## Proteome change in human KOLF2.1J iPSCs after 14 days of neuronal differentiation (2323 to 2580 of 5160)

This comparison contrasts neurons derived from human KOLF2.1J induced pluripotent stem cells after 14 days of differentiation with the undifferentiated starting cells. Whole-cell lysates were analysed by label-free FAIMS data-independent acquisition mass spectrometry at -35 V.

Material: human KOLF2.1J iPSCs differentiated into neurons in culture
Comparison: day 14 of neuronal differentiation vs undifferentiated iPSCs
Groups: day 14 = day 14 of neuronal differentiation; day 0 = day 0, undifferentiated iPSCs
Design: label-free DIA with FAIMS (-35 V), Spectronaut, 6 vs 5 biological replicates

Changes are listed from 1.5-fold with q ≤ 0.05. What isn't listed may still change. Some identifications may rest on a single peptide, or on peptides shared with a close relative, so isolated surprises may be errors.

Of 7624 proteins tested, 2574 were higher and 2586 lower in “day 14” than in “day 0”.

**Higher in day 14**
KDM4C, Lysine-specific demethylase 4C  3.8-fold
SEMA4D, Semaphorin-4D  3.8-fold
CSTPP1, Centriolar satellite-associated tubulin polyglutamylase complex regulator 1  3.8-fold
ATP6V1G1, V-type proton ATPase subunit G 1  3.8-fold
RNH1, Ribonuclease inhibitor  3.8-fold
ADD1, Alpha-adducin  3.8-fold
CYB5D2, Neuferricin  3.8-fold
PCYOX1, Prenylcysteine oxidase 1  3.8-fold
PRKRA, Interferon-inducible double-stranded RNA-dependent protein kinase activator A  3.8-fold
PRKX, cAMP-dependent protein kinase catalytic subunit PRKX  3.7-fold
NEK7, Serine/threonine-protein kinase Nek7  3.7-fold
MACROH2A1, Core histone macro-H2A.1  3.7-fold
TTC7B, Tetratricopeptide repeat protein 7B  3.7-fold
FCHSD2, F-BAR and double SH3 domains protein 2  3.7-fold
OSBPL8, Oxysterol-binding protein-related protein 8  3.7-fold
DUSP19, Dual specificity protein phosphatase 19  3.7-fold
H1-10, Histone H1.10  3.7-fold
TUBB4B, Tubulin beta-4B chain  3.7-fold
CABLES2, CDK5 and ABL1 enzyme substrate 2  3.7-fold
HIPK2, Homeodomain-interacting protein kinase 2  3.7-fold
CEP120, Centrosomal protein of 120 kDa  3.7-fold
ATP6V1A, V-type proton ATPase catalytic subunit A  3.7-fold
RASSF4, Ras association domain-containing protein 4  3.7-fold
PPFIA1, PTPRF interacting protein alpha 1  3.7-fold
AIP, AH receptor-interacting protein  3.7-fold
SNX11, Sorting nexin-11  3.7-fold
TRAF6, TNF receptor-associated factor 6  3.7-fold
SDCBP, Syntenin-1  3.7-fold
PEX11B, Peroxisomal membrane protein 11B  3.7-fold
CCP110, Centriolar coiled-coil protein of 110 kDa  3.7-fold
TAOK2, Serine/threonine-protein kinase TAO2  3.7-fold
A0A1W2PNV4, Actin-related protein 2/3 complex subunit 1A  3.7-fold
COX17, Cytochrome c oxidase copper chaperone  3.7-fold
CTBP1, C-terminal-binding protein 1  3.7-fold
AAK1, AP2-associated protein kinase 1  3.7-fold
RAB30, Ras-related protein Rab-30  3.7-fold
Mgu, Uroporphyrinogen-III synthase  3.7-fold
PCIF1, mRNA (2'-O-methyladenosine-N(6)-)-methyltransferase  3.7-fold
MECR, Enoyl-[acyl-carrier-protein] reductase, mitochondrial  3.7-fold
VDAC2, Non-selective voltage-gated ion channel VDAC2  3.6-fold
OCRL, Inositol polyphosphate 5-phosphatase OCRL  3.6-fold
MT-ND5, NADH-ubiquinone oxidoreductase chain 5  3.6-fold
SH3BP5L, SH3 domain-binding protein 5-like  3.6-fold
HK1, Hexokinase-1  3.6-fold
PACC1, Proton-activated chloride channel  3.6-fold
NCOA7, Nuclear receptor coactivator 7  3.6-fold
ROGDI, Protein rogdi homolog  3.6-fold
ACTR10, Actin-related protein 10  3.6-fold
IGDCC3, Immunoglobulin superfamily DCC subclass member 3  3.6-fold
CRABP2, Cellular retinoic acid-binding protein 2  3.6-fold
RASA4B/RASA4, Ras GTPase-activating protein 4B  3.6-fold
ATP6V1H, V-type proton ATPase subunit H  3.6-fold
AP2A2, AP-2 complex subunit alpha-2  3.6-fold
VPS26B, Vacuolar protein sorting-associated protein 26B  3.6-fold
ABHD10, Palmitoyl-protein thioesterase ABHD10, mitochondrial  3.6-fold
SEPTIN4, Septin-4  3.6-fold
FKBP1B, Peptidyl-prolyl cis-trans isomerase FKBP1B  3.6-fold
MAGI3, Membrane-associated guanylate kinase, WW and PDZ domain-containing protein 3  3.6-fold
ZC3H6, Zinc finger CCCH domain-containing protein 6  3.6-fold
SGIP1, SH3-containing GRB2-like protein 3-interacting protein 1  3.6-fold
DPF1, Zinc finger protein neuro-d4  3.6-fold
GNAS, Guanine nucleotide-binding protein G(s) subunit alpha isoforms short  3.6-fold
HHIP, Hedgehog-interacting protein  3.6-fold
USP27X, Ubiquitin carboxyl-terminal hydrolase 27  3.6-fold
ELOVL4, Very long chain fatty acid elongase 4  3.6-fold
MAPK8, Mitogen-activated protein kinase 8  3.6-fold
SEPTIN11, Septin-11  3.5-fold
RAB33B, Ras-related protein Rab-33B  3.5-fold
CUL5, Cullin-5  3.5-fold
EEF1D, Elongation factor 1-delta  3.5-fold
DAPK1, Death-associated protein kinase 1  3.5-fold
ENGASE, Cytosolic endo-beta-N-acetylglucosaminidase  3.5-fold
ELFN1, Protein ELFN1  3.5-fold
AK3, GTP:AMP phosphotransferase AK3, mitochondrial  3.5-fold
GNAL, Guanine nucleotide-binding protein G(olf) subunit alpha  3.5-fold
PLA2G15, Lysosomal phospholipase A and acyltransferase  3.5-fold
SDR39U1, Epimerase family protein SDR39U1  3.5-fold
BAZ2B, Bromodomain adjacent to zinc finger domain protein 2B  3.5-fold
PRKAR2A, cAMP-dependent protein kinase type II-alpha regulatory subunit  3.5-fold
SEMA4C, Semaphorin-4C  3.5-fold
PDE4DIP, Myomegalin  3.5-fold
SLC25A22, Mitochondrial glutamate carrier 1  3.5-fold
FKBP1A, Peptidyl-prolyl cis-trans isomerase FKBP1A  3.5-fold
VDAC3, Non-selective voltage-gated ion channel VDAC3  3.5-fold
BEND5, BEN domain-containing protein 5  3.5-fold
MMP16, Matrix metalloproteinase-16  3.5-fold
PAK2, Serine/threonine-protein kinase PAK 2  3.5-fold
GNA11, Guanine nucleotide-binding protein subunit alpha-11  3.5-fold
WRNIP1, ATPase WRNIP1  3.5-fold
CYP4X1, Cytochrome P450 4X1  3.5-fold
FSCN1, Fascin  3.5-fold
VEZT, Vezatin  3.5-fold
RFK, Riboflavin kinase  3.4-fold
P4HTM, Transmembrane prolyl 4-hydroxylase  3.4-fold
CCDC22, Coiled-coil domain-containing protein 22  3.4-fold
CERS6, Ceramide synthase 6  3.4-fold
PDE6D, Retinal rod rhodopsin-sensitive cGMP 3',5'-cyclic phosphodiesterase subunit delta  3.4-fold
FAM210A, Protein FAM210A  3.4-fold
SH3BGRL3, SH3 domain-binding glutamic acid-rich-like protein 3  3.4-fold
PCDHGA11/PCDHGA10, Protocadherin gamma-A11  3.4-fold
IRGQ, Immunity-related GTPase family Q protein  3.4-fold
LIG4, DNA ligase 4  3.4-fold
ZFYVE26, Zinc finger FYVE domain-containing protein 26  3.4-fold
TFDP1, Transcription factor Dp-1  3.4-fold
ASPHD1, Aspartate beta-hydroxylase domain-containing protein 1  3.4-fold
TPRG1L, Tumor protein p63-regulated gene 1-like protein  3.4-fold
GSK3A, Glycogen synthase kinase-3 alpha  3.4-fold
NCDN, Neurochondrin  3.4-fold
PCDH7, Protocadherin-7  3.4-fold
SACS, Sacsin  3.4-fold
SUCLA2, Succinate--CoA ligase [ADP-forming] subunit beta, mitochondrial  3.4-fold
CBR4, 3-oxoacyl-[acyl-carrier-protein] reductase  3.4-fold
NAGLU, Alpha-N-acetylglucosaminidase  3.4-fold
KLC4, Kinesin light chain 4  3.4-fold
CALCOCO2, Calcium-binding and coiled-coil domain-containing protein 2  3.4-fold
MLYCD, Malonyl-CoA decarboxylase, mitochondrial  3.4-fold
NOL4L, Nucleolar protein 4 like  3.4-fold
TWF1, Twinfilin-1  3.4-fold
CCDC93, Coiled-coil domain-containing protein 93  3.4-fold
ACADM, Medium-chain specific acyl-CoA dehydrogenase, mitochondrial  3.4-fold
EFCAB7, EF-hand calcium-binding domain-containing protein 7  3.4-fold
CYB5R4, Cytochrome b5 reductase 4  3.4-fold
ZNF428, Zinc finger protein 428  3.4-fold
TCEAL5/TCEAL6/TCEAL3, Transcription elongation factor A protein-like 5  3.4-fold
ISL2, Insulin gene enhancer protein ISL-2  3.4-fold
DYRK1A, Dual specificity tyrosine-phosphorylation-regulated kinase 1A  3.4-fold
DMWD, Dystrophia myotonica WD repeat-containing protein  3.4-fold
EPB41L4A, Band 4.1-like protein 4A  3.3-fold
TMSB4X, Thymosin beta-4  3.3-fold

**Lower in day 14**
ECPAS, Proteasome adapter and scaffold protein ECM29  3-fold
UBR2, E3 ubiquitin-protein ligase UBR2  3-fold
RPS4X, Small ribosomal subunit protein eS4, X isoform  2.9-fold
XPO4, Exportin-4  2.9-fold
FASTKD2, FAST kinase domain-containing protein 2, mitochondrial  2.9-fold
MTM1, Myotubularin  2.9-fold
LYST, Lysosomal-trafficking regulator  2.9-fold
MTHFS, 5-formyltetrahydrofolate cyclo-ligase  2.9-fold
INTS12, Integrator complex subunit 12  2.9-fold
KCTD9, BTB/POZ domain-containing protein KCTD9  2.9-fold
CEP350, Centrosome-associated protein 350  2.9-fold
RPS20, Small ribosomal subunit protein uS10  2.9-fold
HMGCS1, Hydroxymethylglutaryl-CoA synthase, cytoplasmic  2.9-fold
TDP1, Tyrosyl-DNA phosphodiesterase 1  2.9-fold
DNAJC8, DnaJ homolog subfamily C member 8  2.9-fold
WDR43, WD repeat-containing protein 43  2.9-fold
SIRT1, NAD-dependent protein deacetylase sirtuin-1  2.9-fold
RPS3, Small ribosomal subunit protein uS3  2.9-fold
RIC1, Guanine nucleotide exchange factor subunit RIC1  2.9-fold
METTL1, tRNA (guanine-N(7)-)-methyltransferase  2.9-fold
SWAP70, Switch-associated protein 70  2.9-fold
PHF8, Histone lysine demethylase PHF8  2.9-fold
GFPT2, Glutamine--fructose-6-phosphate aminotransferase [isomerizing] 2  2.9-fold
CERT1, Ceramide transfer protein  2.9-fold
RANGAP1, Ran GTPase-activating protein 1  2.9-fold
PLEKHF1, Pleckstrin homology domain-containing family F member 1  2.9-fold
NHERF2, Na(+)/H(+) exchange regulatory cofactor NHE-RF2  2.9-fold
GMDS, GDP-mannose 4,6 dehydratase  2.9-fold
RPS3A, Small ribosomal subunit protein eS1  2.9-fold
FXR1, RNA-binding protein FXR1  2.9-fold
EXOSC10, Exosome complex component 10  2.9-fold
RPS26, Small ribosomal subunit protein eS26  2.9-fold
WDR89, WD repeat-containing protein 89  2.9-fold
PTPN13, Tyrosine-protein phosphatase non-receptor type 13  2.9-fold
TP53BP2, Apoptosis-stimulating of p53 protein 2  2.9-fold
PAF1, RNA polymerase II-associated factor 1 homolog  2.9-fold
PSAT1, Phosphoserine aminotransferase  2.9-fold
IVNS1ABP, Influenza virus NS1A-binding protein  2.9-fold
RFC5, Replication factor C subunit 5  2.9-fold
CSE1L, Exportin-2  2.9-fold
SKI, Ski oncogene  2.9-fold
PRRC2C, Proline rich coiled-coil 2C  2.9-fold
MPHOSPH6, M-phase phosphoprotein 6  2.9-fold
TEAD3, Transcriptional enhancer factor TEF-5  2.9-fold
HSD17B4, Peroxisomal multifunctional enzyme type 2  2.9-fold
CTU2, Cytoplasmic tRNA 2-thiolation protein 2  2.9-fold
DDX18, ATP-dependent RNA helicase DDX18  2.9-fold
NELFE, Negative elongation factor E  2.9-fold
MANBA, Beta-mannosidase  2.9-fold
WDR33, pre-mRNA 3' end processing protein WDR33  2.9-fold
DHX29, ATP-dependent RNA helicase DHX29  2.9-fold
FN1, Fibronectin  2.9-fold
SUPT5H, Transcription elongation factor SPT5  2.9-fold
TRIP12, E3 ubiquitin-protein ligase TRIP12  2.9-fold
ZNF598, E3 ubiquitin-protein ligase ZNF598  2.9-fold
LGALS1, Galectin-1  2.9-fold
MBD4, Methyl-CpG-binding domain protein 4  2.8-fold
ELP5, Elongator complex protein 5  2.8-fold
RANBP1, Ran-specific GTPase-activating protein  2.8-fold
ASF1A, Histone chaperone ASF1A  2.8-fold
L3MBTL2, Lethal(3)malignant brain tumor-like protein 2  2.8-fold
CCN2, CCN family member 2  2.8-fold
LRRFIP1, Leucine-rich repeat flightless-interacting protein 1  2.8-fold
PSMD10, 26S proteasome non-ATPase regulatory subunit 10  2.8-fold
KLHL7, Kelch-like protein 7  2.8-fold
BRWD1, Bromodomain and WD repeat-containing protein 1  2.8-fold
NLRP7, NACHT, LRR and PYD domains-containing protein 7  2.8-fold
GALNT2, Polypeptide N-acetylgalactosaminyltransferase 2  2.8-fold
SDHAF3, Succinate dehydrogenase assembly factor 3, mitochondrial  2.8-fold
TMTC3, Protein O-mannosyl-transferase TMTC3  2.8-fold
EIF3D, Eukaryotic translation initiation factor 3 subunit D  2.8-fold
NELFCD, Negative elongation factor C/D  2.8-fold
ZNHIT2, Zinc finger HIT domain-containing protein 2  2.8-fold
CD2AP, CD2-associated protein  2.8-fold
CDON, Cell adhesion molecule-related/down-regulated by oncogenes  2.8-fold
TAF1C, TATA box-binding protein-associated factor RNA polymerase I subunit C  2.8-fold
EEF2, Elongation factor 2  2.8-fold
NSUN6, tRNA (cytosine(72)-C(5))-methyltransferase NSUN6  2.8-fold
RPL6, Large ribosomal subunit protein eL6  2.8-fold
PAPSS2, Bifunctional 3'-phosphoadenosine 5'-phosphosulfate synthase 2  2.8-fold
RPS13, Small ribosomal subunit protein uS15  2.8-fold
MME, Neprilysin  2.8-fold
RPL39/RPL39P5, Large ribosomal subunit protein eL39  2.8-fold
VASP, Vasodilator-stimulated phosphoprotein  2.8-fold
MAEA, E3 ubiquitin-protein transferase MAEA  2.8-fold
STK33, Serine/threonine-protein kinase 33  2.8-fold
CLDN12, Claudin-12  2.8-fold
TASOR2, Protein TASOR 2  2.8-fold
TTLL12, Tubulin--tyrosine ligase-like protein 12  2.8-fold
SPAG5, Sperm-associated antigen 5  2.8-fold
RARS2, Probable arginine--tRNA ligase, mitochondrial  2.8-fold
FAM204A, Protein FAM204A  2.8-fold
AHCYL1, S-adenosylhomocysteine hydrolase-like protein 1  2.8-fold
EIF3M, Eukaryotic translation initiation factor 3 subunit M  2.8-fold
CACYBP, Calcyclin-binding protein  2.8-fold
PER1, Period circadian protein homolog 1  2.8-fold
EIF1B, Eukaryotic translation initiation factor 1b  2.8-fold
MFAP1, Microfibrillar-associated protein 1  2.8-fold
SENP6, Sentrin-specific protease 6  2.8-fold
NUP107, Nuclear pore complex protein Nup107  2.8-fold
MLH1, DNA mismatch repair protein Mlh1  2.8-fold
RB1, Retinoblastoma-associated protein  2.8-fold
ADSL, Adenylosuccinate lyase  2.8-fold
CUSTOS, Protein CUSTOS  2.8-fold
ELOVL5, Very long chain fatty acid elongase 5  2.8-fold
RCE1, CAAX prenyl protease 2  2.8-fold
SLC44A1, Choline transporter-like protein 1  2.8-fold
ABCF1, ATP-binding cassette sub-family F member 1  2.8-fold
GTF2IRD1, General transcription factor II-I repeat domain-containing protein 1  2.8-fold
SIGIRR, Single Ig IL-1-related receptor  2.8-fold
NSMCE1, Non-structural maintenance of chromosomes element 1 homolog  2.8-fold
PPP2R5A, Serine/threonine-protein phosphatase 2A 56 kDa regulatory subunit alpha isoform  2.8-fold
SMC1A, Structural maintenance of chromosomes protein 1A  2.8-fold
PPP1R12A, Protein phosphatase 1 regulatory subunit 12A  2.8-fold
INTS3, Integrator complex subunit 3  2.8-fold
BRIX1, Ribosome biogenesis protein BRX1 homolog  2.8-fold
ANKRD17, Ankyrin repeat domain-containing protein 17  2.8-fold
TBC1D4, TBC1 domain family member 4  2.8-fold
TRMT6, tRNA (adenine(58)-N(1))-methyltransferase non-catalytic subunit TRM6  2.8-fold
ZMYM4, Zinc finger MYM-type protein 4  2.8-fold
NOL8, Nucleolar protein 8  2.8-fold
GTF3C6, General transcription factor 3C polypeptide 6  2.8-fold
FZD7, Frizzled-7  2.8-fold
EHMT1, Histone-lysine N-methyltransferase EHMT1  2.8-fold
GGNBP2, Gametogenetin-binding protein 2  2.8-fold
MBD3, Methyl-CpG-binding domain protein 3  2.7-fold
KAT14, Cysteine-rich protein 2-binding protein  2.7-fold
MED15, Mediator of RNA polymerase II transcription subunit 15  2.7-fold
UNC119B, Protein unc-119 homolog B  2.7-fold